**Znf365 Protein ZNF365, Rattus norvegicus**

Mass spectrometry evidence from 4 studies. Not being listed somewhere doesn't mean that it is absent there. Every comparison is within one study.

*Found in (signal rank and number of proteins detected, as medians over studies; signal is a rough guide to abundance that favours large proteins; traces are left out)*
• medial prefrontal cortex | rank 2600 of 4500 (1 study)
• frontal cortex | rank 3600 of 6700 (1 study)
• hippocampus | rank 4700 of 8500 (2 studies, 4400 to 4900)